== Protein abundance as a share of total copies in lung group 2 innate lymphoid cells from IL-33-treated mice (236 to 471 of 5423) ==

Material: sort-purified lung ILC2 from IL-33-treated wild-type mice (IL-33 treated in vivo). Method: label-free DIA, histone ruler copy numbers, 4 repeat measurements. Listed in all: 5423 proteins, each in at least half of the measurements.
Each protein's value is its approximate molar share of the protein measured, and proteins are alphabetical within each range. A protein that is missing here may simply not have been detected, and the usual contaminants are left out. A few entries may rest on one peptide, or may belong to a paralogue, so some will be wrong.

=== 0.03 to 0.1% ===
Acadl (Long-chain specific acyl-CoA dehydrogenase, mitochondrial) [P51174]; Acot7 (Cytosolic acyl coenzyme A thioester hydrolase) [Q91V12]; Actbl2 (Beta-actin-like protein 2) [Q8BFZ3]; Actn4 (Alpha-actinin-4) [P57780]; Ahsg (Alpha-2-HS-glycoprotein) [P29699]; Ak2 (Adenylate kinase 2, mitochondrial) [Q9WTP6]; Alyref (THO complex subunit 4) [O08583]; Anxa11 (Annexin A11) [P97384]; Anxa5 (Annexin A5) [P48036]; Aprt (Adenine phosphoribosyltransferase) [P08030]; Arf1 (ADP-ribosylation factor 1) [P84078]; Atic (Bifunctional purine biosynthesis protein ATIC) [Q9CWJ9]; Atp5f1c (ATP synthase F(1) complex subunit gamma, mitochondrial) [Q91VR2].
Atp5mg (ATP synthase F(0) complex subunit g, mitochondrial) [Q9CPQ8]; Atp5po (ATP synthase peripheral stalk subunit OSCP, mitochondrial) [Q9DB20]; Canx (Calnexin) [P35564]; Capg (Macrophage-capping protein) [P24452]; Capza2 (F-actin-capping protein subunit alpha-2) [P47754]; Cct2 (T-complex protein 1 subunit beta) [P80314]; Cct3 (T-complex protein 1 subunit gamma) [P80318]; Cct4 (T-complex protein 1 subunit delta) [P80315]; Cct5 (T-complex protein 1 subunit epsilon) [P80316]; Cct6a (T-complex protein 1 subunit zeta) [P80317]; Cct7 (T-complex protein 1 subunit eta) [P80313]; Cnn2 (Calponin-2) [Q08093]; Coa7 (Cytochrome c oxidase assembly factor 7) [Q921H9].
Dars1 (Aspartate--tRNA ligase, cytoplasmic) [Q922B2]; Ddx17 (Probable ATP-dependent RNA helicase DDX17) [Q501J6]; Ddx5 (Probable ATP-dependent RNA helicase DDX5) [Q61656]; Dek (Protein DEK) [Q7TNV0]; Dpysl2 (Dihydropyrimidinase-related protein 2) [O08553]; Eef1b (Elongation factor 1-beta) [O70251]; Eef1d (Elongation factor 1-delta) [P57776]; Eif2s1 (Eukaryotic translation initiation factor 2 subunit 1) [Q6ZWX6]; Eif4a3 (Eukaryotic initiation factor 4A-III) [Q91VC3]; Esyt1 (Extended synaptotagmin-1) [Q3U7R1]; Etfa (Electron transfer flavoprotein subunit alpha, mitochondrial) [Q99LC5]; Fabp5 (Fatty acid-binding protein 5) [Q05816]; Fbl (rRNA 2'-O-methyltransferase fibrillarin) [P35550].
Fkbp1a (Peptidyl-prolyl cis-trans isomerase FKBP1A) [P26883]; Gdi2 (Rab GDP dissociation inhibitor beta) [Q61598]; Glrx (Glutaredoxin-1) [Q9QUH0]; Gmfg (Glia maturation factor gamma) [Q9ERL7]; Gnai2 (Guanine nucleotide-binding protein G(i) subunit alpha-2) [P08752]; Gnb2 (Guanine nucleotide-binding protein G(I)/G(S)/G(T) subunit beta-2) [P62880]; Gpi (Glucose-6-phosphate isomerase) [P06745]; H1-0 (Histone H1.0) [P10922]; H2ac21 (Histone H2A type 2-B) [Q64522]; Hadha (Trifunctional enzyme subunit alpha, mitochondrial) [Q8BMS1]; Hadhb (Trifunctional enzyme subunit beta, mitochondrial) [Q99JY0]; Hint1 (Adenosine 5'-monophosphoramidase HINT1) [P70349]; Hmgn2 (Non-histone chromosomal protein HMG-17) [P09602].
Hnrnpd (Heterogeneous nuclear ribonucleoprotein D0) [Q60668]; Hnrnpf (Heterogeneous nuclear ribonucleoprotein F) [Q9Z2X1]; Hnrnpl (Heterogeneous nuclear ribonucleoprotein L) [Q8R081]; Hp1bp3 (Heterochromatin protein 1-binding protein 3) [Q3TEA8]; Hspa9 (Stress-70 protein, mitochondrial) [P38647]; Idh3a (Isocitrate dehydrogenase [NAD] subunit alpha, mitochondrial) [Q9D6R2]; Iqgap1 (Ras GTPase-activating-like protein IQGAP1) [Q9JKF1]; Lbr (Delta(14)-sterol reductase LBR) [Q3U9G9]; Lmna (Prelamin-A/C) [P48678]; Mif (Macrophage migration inhibitory factor) [P34884]; Mtco2 (Cytochrome c oxidase subunit 2) [P00405]; Myl6 (Myosin light polypeptide 6) [Q60605]; Nono (Non-POU domain-containing octamer-binding protein) [Q99K48].
P4hb (Protein disulfide-isomerase) [P09103]; Pa2g4 (Proliferation-associated protein 2G4) [P50580]; Pcbp1 (Poly(rC)-binding protein 1) [P60335]; Phb1 (Prohibitin 1) [P67778]; Phb2 (Prohibitin-2) [O35129]; Ppp1cc (Serine/threonine-protein phosphatase PP1-gamma catalytic subunit) [P63087]; Psma2 (Proteasome subunit alpha type-2) [P49722]; Psma4 (Proteasome subunit alpha type-4) [Q9R1P0]; Psma6 (Proteasome subunit alpha type-6) [Q9QUM9]; Psma7 (Proteasome subunit alpha type-7) [Q9Z2U0]; Psmb1 (Proteasome subunit beta type-1) [O09061]; Psmb8 (Proteasome subunit beta type-8) [P28063]; Psme2 (Proteasome activator complex subunit 2) [P97372].
Ptbp1 (Polypyrimidine tract-binding protein 1) [P17225]; Ptges3 (Prostaglandin E synthase 3) [Q9R0Q7]; Pycard (Apoptosis-associated speck-like protein containing a CARD) [Q9EPB4]; Rab11b (Ras-related protein Rab-11B) [P46638]; Ranbp1 (Ran-specific GTPase-activating protein) [P34022]; Rbm3 (RNA-binding protein 3) [O89086]; Rcc2 (Protein RCC2) [Q8BK67]; Rpl10 (Large ribosomal subunit protein uL16) [Q6ZWV3]; Rpl15 (Large ribosomal subunit protein eL15) [Q9CZM2]; Rpl21 (Large ribosomal subunit protein eL21) [O09167]; Rpl32 (Large ribosomal subunit protein eL32) [P62911]; Rpl36 (Large ribosomal subunit protein eL36) [P47964]; Rpl36a (Large ribosomal subunit protein eL42) [P83882].
Rpl37a (Large ribosomal subunit protein eL43) [P61514]; Rpl5 (Large ribosomal subunit protein uL18) [P47962]; Rps15 (Small ribosomal subunit protein uS19) [P62843]; Rps27l (Small ribosomal subunit protein eS27-like) [Q6ZWY3]; Rps29 (Small ribosomal subunit protein uS14) [P62274]; S100a10 (Protein S100-A10) [P08207]; S100a11 (Protein S100-A11) [P50543]; Samhd1 (Deoxynucleoside triphosphate triphosphohydrolase SAMHD1) [Q60710]; Sarnp (SAP domain-containing ribonucleoprotein) [Q9D1J3]; Serbp1 (SERPINE1 mRNA-binding protein 1) [Q9CY58]; Sfpq (Splicing factor, proline- and glutamine-rich) [Q8VIJ6]; Shmt2 (Serine hydroxymethyltransferase, mitochondrial) [Q9CZN7]; Slc25a4 (ADP/ATP translocase 1) [P48962].
Snrpe (Small nuclear ribonucleoprotein E) [P62305]; Snrpg (Small nuclear ribonucleoprotein G) [P62309]; Spcs2 (Signal peptidase complex subunit 2) [Q9CYN2]; Sri (Sorcin) [Q6P069]; Srsf2 (Serine/arginine-rich splicing factor 2) [Q62093]; Ssb (Lupus La protein homolog) [P32067]; Stip1 (Stress-induced-phosphoprotein 1) [Q60864]; Sumo3 (Small ubiquitin-related modifier 3) [Q9Z172]; Taldo1 (Transaldolase) [Q93092]; Tapbp (Tapasin) [Q9R233]; Tardbp (TAR DNA-binding protein 43) [Q921F2]; Tcp1 (T-complex protein 1 subunit alpha) [P11983]; Tmsb10 (Thymosin beta-10) [Q6ZWY8].
Tpm4 (Tropomyosin alpha-4 chain) [Q6IRU2]; Uba1 (Ubiquitin-like modifier-activating enzyme 1) [Q02053]; Ube2n (Ubiquitin-conjugating enzyme E2 N) [P61089]; Ube2v1 (Ubiquitin-conjugating enzyme E2 variant 1) [Q9CZY3]; Vdac3 (Non-selective voltage-gated ion channel VDAC3) [Q60931].

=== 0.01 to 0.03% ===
Acat1 (Acetyl-CoA acetyltransferase, mitochondrial) [Q8QZT1]; Aco2 (Aconitate hydratase, mitochondrial) [Q99KI0]; Acta1 (Actin, alpha skeletal muscle) [P68134]; Ahnak (AHNAK nucleoprotein (desmoyokin)) [E9Q616]; Anp32e (Acidic leucine-rich nuclear phosphoprotein 32 family member E) [P97822]; Anxa1 (Annexin A1) [P10107]; Apoa1 (Apolipoprotein A-I) [Q00623]; Ass1 (Argininosuccinate synthase) [P16460]; Atp5mk (ATP synthase F(0) complex subunit k, mitochondrial) [Q78IK2]; Atp5pb (ATP synthase peripheral stalk subunit b, mitochondrial) [Q9CQQ7]; B2m (Beta-2-microglobulin) [P01887]; Banf1 (Barrier-to-autointegration factor) [O54962]; Cacybp (Calcyclin-binding protein) [Q9CXW3]; Capns1 (Calpain small subunit 1) [O88456]; Cisd1 (CDGSH iron-sulfur domain-containing protein 1) [Q91WS0]; Cltc (Clathrin heavy chain 1) [Q68FD5].
Cmpk1 (UMP-CMP kinase) [Q9DBP5]; Cndp2 (Cytosolic non-specific dipeptidase) [Q9D1A2]; Dbi (Acyl-CoA-binding protein) [P31786]; Ddx21 (Nucleolar RNA helicase 2) [Q9JIK5]; Ddx39b (Spliceosome RNA helicase Ddx39b) [Q9Z1N5]; Ddx3x (ATP-dependent RNA helicase DDX3X) [Q62167]; Dhx9 (ATP-dependent RNA helicase A) [O70133]; Elavl1 (ELAV-like protein 1) [P70372]; Erh (Enhancer of rudimentary homolog) [P84089]; Esd (S-formylglutathione hydrolase) [Q9R0P3]; Fermt3 (Fermitin family homolog 3) [Q8K1B8]; Fkbp3 (Peptidyl-prolyl cis-trans isomerase FKBP3) [Q62446]; Fkbp5 (Peptidyl-prolyl cis-trans isomerase FKBP5) [Q64378]; Flna (Filamin-A) [Q8BTM8]; Ganab (Neutral alpha-glucosidase AB) [Q8BHN3]; Gimap4 (GTPase IMAP family member 4) [Q99JY3].
Hcls1 (Hematopoietic lineage cell-specific protein) [P49710]; Hdgf (Hepatoma-derived growth factor) [P51859]; Hnrnpa0 (Heterogeneous nuclear ribonucleoprotein A0) [Q9CX86]; Hnrnpr (Heterogeneous nuclear ribonucleoprotein R) [Q8VHM5]; Hnrnpul2 (Heterogeneous nuclear ribonucleoprotein U-like protein 2) [Q00PI9]; Hprt1 (Hypoxanthine-guanine phosphoribosyltransferase) [P00493]; Hspa4 (Heat shock 70 kDa protein 4) [Q61316]; Khsrp (Far upstream element-binding protein 2) [Q3U0V1]; Kpnb1 (Importin subunit beta-1) [P70168]; Lasp1 (LIM and SH3 domain protein 1) [Q61792]; Lgals3 (Galectin-3) [P16110]; Limd2 (LIM domain-containing protein 2) [Q8BGB5]; Lta4h (Leukotriene A-4 hydrolase) [P24527]; Magoh (Protein mago nashi homolog) [P61327]; Mapre1 (Microtubule-associated protein RP/EB family member 1) [Q61166]; Mcm3 (DNA replication licensing factor MCM3) [P25206].
Mcm5 (DNA replication licensing factor MCM5) [P49718]; Mcm6 (DNA replication licensing factor MCM6) [P97311]; Mcm7 (DNA replication licensing factor MCM7) [Q61881]; Myo1g (Unconventional myosin-Ig) [Q5SUA5]; Nherf1 (Na(+)/H(+) exchange regulatory cofactor NHE-RF1) [P70441]; Nop56 (Nucleolar protein 56) [Q9D6Z1]; Nt5c (5'(3')-deoxyribonucleotidase, cytosolic type) [Q9JM14]; Pdhb (Pyruvate dehydrogenase E1 component subunit beta, mitochondrial) [Q9D051]; Pdia6 (Protein disulfide-isomerase A6) [Q922R8]; Pgd (6-phosphogluconate dehydrogenase, decarboxylating) [Q9DCD0]; Phgdh (D-3-phosphoglycerate dehydrogenase) [Q61753]; Pnp (Purine nucleoside phosphorylase) [P23492]; Ppa1 (Inorganic pyrophosphatase) [Q9D819]; Ppp2cb (Serine/threonine-protein phosphatase 2A catalytic subunit beta isoform) [P62715]; Ppp2r1a (Serine/threonine-protein phosphatase 2A 65 kDa regulatory subunit A alpha isoform) [Q76MZ3]; Prdx3 (Thioredoxin-dependent peroxide reductase, mitochondrial) [P20108].
Prdx5 (Peroxiredoxin-5, mitochondrial) [P99029]; Prmt1 (Protein arginine N-methyltransferase 1) [Q9JIF0]; Psma3 (Proteasome subunit alpha type-3) [O70435]; Psma5 (Proteasome subunit alpha type-5) [Q9Z2U1]; Psmb2 (Proteasome subunit beta type-2) [Q9R1P3]; Psmb3 (Proteasome subunit beta type-3) [Q9R1P1]; Psmb4 (Proteasome subunit beta type-4) [P99026]; Ptprc (Receptor-type tyrosine-protein phosphatase C) [P06800]; Pyhin1 (Pyrin and HIN domain-containing protein 1) [Q8BV49]; Raly (RNA-binding protein Raly) [Q64012]; Rbbp4 (Histone-binding protein RBBP4) [Q60972]; Rbm8a (RNA-binding protein 8A) [Q9CWZ3]; Rbmxl1 (RNA binding motif protein, X-linked-like-1) [Q91VM5]; Rhog (Rho-related GTP-binding protein RhoG) [P84096]; Rnh1 (Ribonuclease inhibitor) [Q91VI7]; Rpl19 (Large ribosomal subunit protein eL19) [P84099].
Rpl29 (Large ribosomal subunit protein eL29) [P47915]; Rpn1 (Dolichyl-diphosphooligosaccharide--protein glycosyltransferase subunit 1) [Q91YQ5]; Rps27 (Small ribosomal subunit protein eS27) [Q6ZWU9]; Ruvbl2 (RuvB-like 2) [Q9WTM5]; S100a13 (Protein S100-A13) [P97352]; Sae1 (SUMO-activating enzyme subunit 1) [Q9R1T2]; Sdha (Succinate dehydrogenase [ubiquinone] flavoprotein subunit, mitochondrial) [Q8K2B3]; Sdhb (Succinate dehydrogenase [ubiquinone] iron-sulfur subunit, mitochondrial) [Q9CQA3]; Sec11a (Signal peptidase complex catalytic subunit SEC11A) [Q9R0P6]; Sec61b (Protein transport protein Sec61 subunit beta) [Q9CQS8]; Septin1 (Septin-1) [P42209]; Septin7 (Septin-7) [O55131]; Septin9 (Septin-9) [Q80UG5]; Serpinb6 (Serpin B6) [Q60854]; Sh3bgrl (Adapter Sh3bgrl) [Q9JJU8]; Snrpa (U1 small nuclear ribonucleoprotein A) [Q62189].
Snrpa1 (U2 small nuclear ribonucleoprotein A') [P57784]; Snrpf (Small nuclear ribonucleoprotein F) [P62307]; Spcs3 (Signal peptidase complex subunit 3) [Q6ZWQ7]; Ssr4 (Translocon-associated protein subunit delta) [Q62186]; Tln1 (Talin-1) [P26039]; Tmed10 (Transmembrane emp24 domain-containing protein 10) [Q9D1D4]; Tpt1 (Translationally-controlled tumor protein) [P63028]; Trim28 (Transcription intermediary factor 1-beta) [Q62318]; Tufm (Elongation factor Tu, mitochondrial) [Q8BFR5]; U2af1 (Splicing factor U2AF 35 kDa subunit) [Q9D883]; U2af2 (Splicing factor U2AF 65 kDa subunit) [P26369]; Uqcrb (Cytochrome b-c1 complex subunit 7) [Q9D855]; Uqcrc1 (Cytochrome b-c1 complex subunit 1, mitochondrial) [Q9CZ13]; Uqcrc2 (Cytochrome b-c1 complex subunit 2, mitochondrial) [Q9DB77]; Uqcrh (Cytochrome b-c1 complex subunit 6, mitochondrial) [P99028]; Vrk1 (Serine/threonine-protein kinase VRK1) [Q80X41].
Ybx1 (Y-box-binding protein 1) [P62960]; Ywhag (14-3-3 protein gamma) [P61982].